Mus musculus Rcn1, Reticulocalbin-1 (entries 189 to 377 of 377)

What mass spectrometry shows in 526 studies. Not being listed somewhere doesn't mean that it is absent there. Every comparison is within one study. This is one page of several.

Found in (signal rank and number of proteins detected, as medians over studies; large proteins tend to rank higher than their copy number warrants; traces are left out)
  colon epithelium (Mus musculus with Citrobacter rodentium): rank 3000 of 6300 (1 study)
  preMegE bone marrow progenitors: rank 2400 of 4200 (1 study)
  cytotoxic T cells: rank 3000 of 6600 (5 studies, 2800 to 3900)
  peritoneal mast cells: rank 2600 of 4700 (1 study)
  colon epithelial cells: rank 3200 of 7300 (2 studies, 3100 to 3300)
  brainstem: rank 2700 of 5000 (2 studies, 1800 to 3600)
  spinal cord: rank 2800 of 5300 (2 studies, 1800 to 3700)
  Th2 cells: rank 3200 of 7200 (2 studies, 3000 to 3400)
  spleen T cells: rank 2200 of 3300 (1 study)
  brown adipose tissue: rank 2800 of 5300 (5 studies, 2700 to 5200)
  microglia: rank 3200 of 6700 (6 studies, 1900 to 4400)
  primary neurons: rank 3800 of 9200 (1 study)
  visceral adipose tissue: rank 3100 of 6300 (2 studies, 1200 to 5000)
  blood myeloid cells: rank 3100 of 6000 (1 study)
  naive CD4+ T cells: rank 2700 of 4500 (1 study)
  right ventricle: rank 2800 of 4900 (3 studies)
  CD4+ T cells: rank 3400 of 7100 (7 studies, 1500 to 4400)
  prefrontal cortex: rank 3100 of 5600 (4 studies, 2700 to 3700)
  left ventricle: rank 2900 of 4900 (4 studies, 2800 to 3000)
  hippocampus: rank 3000 of 5300 (19 studies, middle half 2700 to 3400)
  RAW264.7 cells: rank 3000 of 5100 (4 studies, 940 to 3200)
  mIMCD3 cells: rank 3100 of 5400 (1 study)
  cerebellum: rank 3400 of 6600 (5 studies, 1500 to 4100)
  small intestine: rank 3300 of 6000 (2 studies, 2200 to 4400)
  cancer-associated fibroblasts: rank 3200 of 5500 (1 study)
  ileum: rank 3400 of 6100 (1 study)
  splenic red pulp macrophages: rank 3500 of 6400 (1 study)
  mammary xenograft tumor (Homo sapiens with Mus musculus): rank 4000 of 8100 (1 study)
  adipose tissue: rank 3600 of 6500 (1 study)
  forearm bone: rank 3600 of 6400 (1 study)
  immortalized bone marrow-derived macrophages: rank 3600 of 6300 (1 study)
  preCFU-E bone marrow progenitors: rank 3000 of 4400 (1 study)
  heart left ventricle: rank 3100 of 4600 (4 studies, 1000 to 3500)
  pelvis: rank 3600 of 6100 (1 study)
  peritoneal exudate cells: rank 3200 of 4700 (1 study)
  small cell lung cancer cells: rank 3600 of 5700 (1 study)
  cortex: rank 4000 of 6700 (1 study)
  proximal colon: rank 4100 of 5900 (1 study)
  lymph node T cells: rank 4500 of 7000 (1 study)
  kidney tubules: rank 4500 of 6600 (1 study)
  intestinal epithelial cells: rank 4900 of 7300 (1 study)
  subcutaneous adipose tissue: rank 5700 of 8700 (1 study)
  spinal cord macrophages: rank 5600 of 8400 (1 study)

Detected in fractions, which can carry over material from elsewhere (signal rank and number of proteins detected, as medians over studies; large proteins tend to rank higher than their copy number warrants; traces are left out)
  prostate dorsolateral lobe, extracellular matrix: rank 64 of 1200 (1 study)
  primary myoblasts, cytoplasm: rank 180 of 3800 (1 study)
  fibroblasts, culture medium: rank 160 of 1900 (2 studies, 120 to 190)
  embryonic fibroblasts, membranes: rank 270 of 3700 (1 study)
  dental epithelium, nucleus: rank 250 of 2000 (1 study)
  small intestinal epithelial cells, membranes: rank 560 of 6400 (1 study)
  3T3-J2 fibroblasts, culture medium: rank 260 of 1100 (1 study)
  placenta, extracellular vesicles: rank 300 of 1200 (1 study)
  C2C12 cells, cytoplasm: rank 720 of 6900 (1 study)
  embryonic stem cells, mitotic chromosomes: rank 490 of 3100 (1 study)
  pancreas, soluble fraction: rank 640 of 4000 (1 study)
  mesothelial cells, membranes: rank 790 of 6000 (1 study)
  brain, extracellular vesicles: rank 470 of 2100 (1 study)
  9091 pancreatic cancer cells, culture medium: rank 550 of 2700 (1 study)
  MC3T3-E1 cells, matrix vesicles: rank 460 of 1600 (1 study)
  brain endothelial cells, extracellular vesicles: rank 860 of 4900 (1 study)
  hepatic stellate cells, membranes: rank 870 of 3900 (1 study)
  astrocytes, culture medium: rank 890 of 3400 (1 study)
  small intestinal epithelial cells, cytosol: rank 1100 of 4900 (1 study)
  cortical neuron soma, soma: rank 1200 of 5800 (1 study)
  hepatic stellate cells, cytosol: rank 930 of 3100 (1 study)
  spinal cord, insoluble fraction: rank 1100 of 3800 (1 study)
  brain microvessels, microvascular fragments: rank 1800 of 9100 (1 study)
  retina, membranes: rank 1200 of 4200 (1 study)
  bone marrow, membranes: rank 2000 of 8500 (1 study)
  pluripotent stem cells, chromatin: rank 1600 of 5600 (1 study)
  lung, nuclear extract: rank 1900 of 7400 (1 study)
  striatum, synaptosomes: rank 2000 of 7800 (1 study)

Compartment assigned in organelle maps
  endoplasmic reticulum: cortical neurons, primary neurons, kidney, liver
  endoplasmic reticulum and golgi apparatus: E14TG2a cells

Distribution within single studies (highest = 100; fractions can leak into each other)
  left atrium 100, right atrium 73, right ventricle 42, left ventricle 41
  mesangial cells 100, glomerular endothelial cells 49, podocytes 32
  lung 100, spleen 32
  tendon 100, muscle-tendon junction 44, skeletal muscle 31
  cultured microglia 100, BV-2 cells 63, microglia 26
  brain 100, liver 70, kidney 58
  subcutaneous white adipose tissue 100, lung 86, gonadal adipose tissue 85, small intestine 58, down to bone marrow 19
  sciatic nerve 100, paw skin 78, dorsal root ganglion 66, dorsal spinal cord 22
  fractions of neural stem cells: whole 100, nucleus 84, cytosol 44
  striatum 100, frontal cortex 67, septum 58, olfactory bulb 57, down to cerebellum 23
  fractions of 4T1 cells: motile vesicles 100, blebbisomes 45, 2800 g pellet 28, large extracellular vesicles 13, down to small extracellular vesicles 5

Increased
  trametinib plus nintedanib (7 days) vs untreated, in secreted proteins in concentrated culture supernatant of mouse 9091 pancreatic cancer cells: 1.6× (n=3)
  LPS + IL-4 stimulation vs naive, in primary B cells from mouse lymph nodes, activated in culture: quantified only in LPS + IL-4 (n=3)
  neonatal vs normal-hearing adult, in cochleae of male BALB/c mice vs cochleae of adult male BALB/c mice: 7.7× (n=3)
  lysolecithin lesion at 14 dpi vs no injection, in corpus callosum of mice: 1.7× (n=5)
  Atg16l1 knockout (tamoxifen) vs wild type (ethanol), in primary cortico-hippocampal neurons from Atg16l1flox:CAG-CreTmx mice cultured in vitro: 1.9× (n=3)
  CYLD-deficient vs wild-type, day 3 of reprogramming, in mouse embryonic fibroblasts and early iPSC colonies during reprogramming with Yamanaka factors: 2.6× (n=3)
  CYLD-deficient vs wild-type, day 4 of reprogramming, in mouse embryonic fibroblasts and early iPSC colonies during reprogramming with Yamanaka factors: 1.7× (n=3)
  Yamanaka factor induction (i4F-NES) vs control, in cortex of E15.5 mouse embryos: 1.6× (n=4)
  2i + LIF medium vs serum + LIF medium, in 46C mouse embryonic stem cells: 2.7× (n=2)
  Elp3 knockout vs control, both DMSO, in mouse EPP2 pancreatic cancer cells with doxycycline-induced Cas9: 1.5× (n=5)
  50 nM rapamycin (40 h) vs DMSO in control cells, in mouse EPP2 pancreatic cancer cells with doxycycline-induced Cas9: 1.6× (n=5)
  microgravity vs artificial 1 g, both during spaceflight, in femoral diaphysis of C57BL/6J mice flown on the International Space Station: 2.1× (n=5)
  120 h vs 0 h, in mouse embryonic stem cell-derived gastruloids: 1.6× (n=3)
  96 h vs 0 h, in mouse embryonic stem cell-derived gastruloids: 1.7× (n=3)
  heterozygous Chchd10 mutant knock-in vs wild type, in heart tissue of mice: 1.6× (n=4)
  AAV wild-type Rbm20 vs PBS, in wild-type mice, in hearts of mice: 1.6× (n=4)
  Rbm20-R636Q homozygous (DCM) vs wild type, both given PBS, in hearts of mice: 1.5× (n=4)
  liver-specific Uox knockout vs control, in kidney of mice with hepatocyte-specific Uox deletion and control mice: 2.3× (n=6)
  postnatal day 1 vs embryonic day 15.5, wild type, in whole lenses of postnatal day 1 C57BL/6J mice vs whole lenses of embryonic day 15.5 C57BL/6J mice: 1.3× (n=3)
  DEN-induced tumor vs saline-treated liver, in mitochondria isolated from liver of adult C3H/HeJ mice: 4.5× (n=8)
  SEKI melanoma xenograft cachexia vs tumour-free controls, males, in liver of BALB/c nude mice: 1.4× (n=2)
  CCl4 vs olive oil control, in liver of male C57BL/6 mice: 1.4× (n=3)
  advanced NASH (fibrotic) vs normal, in liver of mice: 1.8× (n=8)
  hepatocyte-specific Atg7 knockout vs control, in cytoplasmic fraction of livers from 3-month-old C57BL/6 mice: 3×
  hepatocyte Atg7 knockout with p62 S351A vs control, in cytoplasmic fraction of livers from 3-month-old C57BL/6 mice: 3.3×
  C26 tumour-bearing cachexia vs PBS control, both vehicle-treated, in liver of adult male CD2F1 mice: 2.1× (n=4)
  HCC recurrence vs no recurrence, in distant normal liver tissue of mice with hepatocellular carcinoma: 1.6× (n=7)
  IL-4 vs untreated, in cultured primary mouse mast cells: 1.6× (n=4)
  IgE and IL-4 vs untreated, in cultured primary mouse mast cells: 1.8× (n=4)
  APP NL-G-F knock-in vs wild type, 12 months old, in CD11b-positive microglia isolated from cerebrum of mice: 1.7× (n=3)
  Cln3Δex7/8 homozygous vs control, at 12 months of age, in acutely isolated (CD11b MACS) microglia from mice: 1.5× (n=4)
  beta-cell Atg7 knockout vs littermate control, in islets of Langerhans from young adult mice: 1.7× (n=3)
  treated vs untreated, in proximal colon of mice: 1.7× (n=8)
  rd10 retinal degeneration vs wild type, in retinas of young adult C57BL/6J mice raised in the dark until P28 then in cyclic light: 1.5× (n=6)
  Pkp2 conditional knockout vs control, in right ventricle of mice: 2.2× (n=5)
  round spermatids vs late diplotene spermatocytes, in sorted male germ cells from mouse testis: 4.8× (n=3)
  smooth muscle-specific LRP1 knockout vs wild type, in superior mesenteric artery of 14-week-old mice: 4.9× (n=4)
  human aromatase overexpression (AROM+) vs wild type, in testis of 11-month-old male mice: 2× (n=3)
  NHWD870 (4 mg/kg, 3 weeks) vs untreated, in testis of six-week-old male C57 mice: 1.6× (n=3)

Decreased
  trametinib plus nintedanib (3 days) vs untreated, in secreted proteins in concentrated culture supernatant of mouse 9091 pancreatic cancer cells: 2× (n=3)
  obese vs lean mice, SEC-isolated AdEVs, in adipocyte-derived extracellular vesicles from epididymal white adipose tissue of male C57BL/6J mice, isolated by size-exclusion chromatography: 2× (n=4)
  FOXO inhibitor vs none, both under mTOR inhibitor for 2 days, in single pre-implantation mouse embryos: 2.1× (n=5)
  FOXO inhibitor vs none, both under mTOR inhibitor for 5 days, in single pre-implantation mouse embryos: 1.9× (n=4)
  CPT1 inhibitor vs none, both under mTOR inhibitor for 5 days, in single pre-implantation mouse embryos: 2.2× (n=4)
  FOXO inhibitor vs none, both with L-carnitine under mTOR inhibitor for 5 days, in single pre-implantation mouse embryos: 2.8× (n=5)
  GATA-2 -77 enhancer mutant vs wild type, in FACS-sorted blood progenitor cells from mice: 1.6× (n=3)
  4 weeks vs 1 week of age, in brain of C57BL/6J mice: 2.8× (n=9)
  Dot1l knockout vs wild type, in mouse CD8 T cells activated and expanded in culture for 8 days: 1.5× (n=4)
  SGC-0946 vs DMSO, in mouse CD8 T cells activated and expanded in culture for 8 days: 1.5× (n=4)
  CD3/CD28 stimulation for 48 h vs not stimulated, Foxk1 knockout, in CD8+ T cells from wild-type mice: 1.8× (n=4)
  Lonp1 siRNA knockdown (48 h) vs non-targeting siRNA, in immortalized mouse embryonic fibroblasts: 1.7× (n=3)
  Clpp knockout plus Lonp1 knockdown vs control, in immortalized mouse embryonic fibroblasts: 1.5× (n=3)
  24 h of epiblast-like cell induction vs untreated, in mouse embryonic stem cells (E14TG2a) differentiated towards epiblast-like cells: 1.8× (n=4)
  48 h of epiblast-like cell induction vs untreated, in mouse embryonic stem cells (E14TG2a) differentiated towards epiblast-like cells: 2.9× (n=4)
  72 h of epiblast-like cell induction vs untreated, in mouse embryonic stem cells (E14TG2a) differentiated towards epiblast-like cells: 4× (n=4)
  serum/LIF steady state vs 2iL ground state, in mouse E14Tg2a embryonic stem cells: 2.1× (n=3)
  epiblast-like stem cells (72 h) vs 2iL ground state, in mouse E14Tg2a embryonic stem cells: 4.4× (n=3)
  2iL to serum/LIF for 3 days vs 2iL, in mouse E14Tg2a embryonic stem cells: 3.8× (n=3)
  2iL to serum/LIF for 7 days vs 2iL, in mouse E14Tg2a embryonic stem cells: 4.7× (n=3)
  XO vs XX wild type, in female 1.8 XX mouse embryonic stem cells: 2.6× (n=6)
  Klhl13 and Dusp9 heterozygous deletion vs XX wild type, in female 1.8 XX mouse embryonic stem cells: 1.8× (n=6)
  epiblast-like cells (48 h differentiation) vs naive embryonic stem cells, both wild type, in epiblast-like cells differentiated for 48 h from mouse J1 embryonic stem cells vs naive mouse J1 embryonic stem cells cultured in 2i/LIF: 2× (n=3)
  day 4 neutrophils vs day 0 progenitors, control cells, in neutrophils differentiated from mouse Hoxb8 cells for 4 days vs mouse Hoxb8 cell-derived progenitors, before differentiation: 2.2× (n=3)
  4 weeks vs 1 week of age, in kidney of C57BL/6J mice: 6.4× (n=10)
  postnatal day 30 vs postnatal day 1, wild type, in whole lenses of postnatal day 30 C57BL/6J mice vs whole lenses of postnatal day 1 C57BL/6J mice: 1.7× (n=3)
  4 weeks vs 1 week of age, in liver of C57BL/6J mice: 1.7× (n=10)
  32 °C vs 37 °C, both in 350 mOsm/l medium, in quiescent primary lung fibroblasts from mice, grown to confluence in culture: 1.5× (n=2)
  Tmed6 knockdown vs control, in mouse MIN6 pancreatic beta-cells: 1.9× (n=4)
  E15.5 vs E14, in neocortex lysate of CD-1 mice: 1.5× (n=3)
  Mettl9 knockout vs wild type, in neural stem cells differentiated in culture from mouse E14 embryonic stem cells: 1.6× (n=3)
  valinomycin vs vehicle, in mouse NIH-3T3 fibroblasts: 2.6× (n=3)
  24 h 2D culture of primary hepatocytes vs whole liver, in primary hepatocytes isolated from liver of adult male C57BL/6NTac mice and 2D-cultured vs liver of adult male C57BL/6NTac mice: 3.9× (n=8)
  14-week-old vs 4-week-old females, in sciatic nerve of C57BL/6J mice: 1.6× (n=3)
  old vs young, in back skin of mice: 1.4× (n=4)

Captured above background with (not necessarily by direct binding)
  CD3ζ-OST pull-down vs untagged control, both stimulated with N4 for 300 s, in Strep-Tactin pull-downs from short-term expanded OT-I CD8+ T cells of mice: quantified only in CD3z bait N4 300 s (n=3)
  ATG7(2) pull-down vs empty vector pull-down, in anti-FLAG pull-downs from Atg7 knockout mouse embryonic fibroblasts: 8.1× (n=3)
  TurboID pull-down vs general negative control, in TurboID streptavidin pull-downs from mouse embryonic fibroblast cells: 2.2× (n=5)
  EU-labelled vs no-EU control, 2 h of NANOG degradation, in EU-RNA click-chemistry pull-downs from mouse embryonic stem cells: 2.3× (n=3)
  B2 SINE 5' fragment RNA pull-down vs biotin-only pull-down, in sciatic nerve axoplasm of mice, pulled down with biotinylated RNA: 2.9× (n=3)

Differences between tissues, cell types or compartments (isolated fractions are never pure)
  MoVes vs small EVs, in extracellular vesicles from mouse 4T1 breast cancer cells: 22× higher (n=3)
  MoVes vs large EVs, in extracellular vesicles from mouse 4T1 breast cancer cells: 6.4× higher (n=3)
  isolated brain endothelial cells vs full brain tissue, in Mus musculus: 1.5× higher (n=4)
  cerebellum vs frontal cortex, in Mus musculus: 2.7× lower (n=8)
  GFP-positive interneurons vs GFP-negative cells, both from sham mice, in Mus musculus: 2.7× higher (n=6)
  GFP-positive interneurons vs GFP-negative cells, both sham, in Mus musculus: 3.4× higher (n=6)
  dentate gyrus granule cells vs CA pyramidal cells, in Mus musculus: 8.4× higher (n=2)
  dorsal spinal cord vs dorsal root ganglia, in Mus musculus: 3× lower (n=6)
  BFP-positive vs reporter-negative cells, in FACS-sorted cells from mouse embryonic stem cell-derived gastruloids: 1.7× lower (n=3)
  kidney vs brain, in Mus musculus: 1.8× lower (n=2)
  kidney vs liver, ZT4, in Mus musculus nuclear extract: 1.7× higher (n=3)
  left atrium vs left ventricle, in heart tissue of mice: 2.5× higher (n=3)
  liver vs brain, in Mus musculus: 1.4× lower (n=2)
  lung vs kidney, in Mus musculus: quantified only in lung (n=3)
  lung vs liver, ZT7, in Mus musculus nuclear extract: 5.2× higher (n=3)
  mesangial cells vs endothelial cells, in Mus musculus: 2× higher (n=5)
  sorted mast cells vs total peritoneal exudate cells, in Mus musculus: 2.5× higher (n=6)
  preCFU-E vs preMegE, both wild type, in Mus musculus: 1.6× lower (n=3)
  right atrium vs right ventricle, in heart tissue of mice: 1.7× higher (n=3)
  tendon vs central muscle, in soleus muscle of mice, dissected into parts: 3.1× higher (n=4)
  tendon vs muscle-tendon junction, in soleus muscle of mice, dissected into parts: 2.1× higher (n=4)

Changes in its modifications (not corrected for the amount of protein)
  S70 phosphorylation (Q05186): 450 mOsm/l medium vs 350 mOsm/l control, both at 37 °C, in quiescent primary lung fibroblasts from mice, grown to confluence in culture: 1.9× lower (n=2)
  S70 phosphorylation (Q05186): 32 °C vs 37 °C, both in 350 mOsm/l medium, in quiescent primary lung fibroblasts from mice, grown to confluence in culture: 2.3× lower (n=2)
  S74 phosphorylation (Q05186): dexamethasone vs untreated, both insulin-stimulated, in mouse 3T3-L1 adipocytes differentiated in culture: 2.2× lower (n=4)
  S74 phosphorylation (Q05186): antimycin A vs untreated, both insulin-stimulated, in mouse 3T3-L1 adipocytes differentiated in culture: 1.6× higher (n=4)
  S74 phosphorylation (Q05186): dexamethasone vs untreated, both unstimulated, in mouse 3T3-L1 adipocytes differentiated in culture: 2.5× lower (n=4)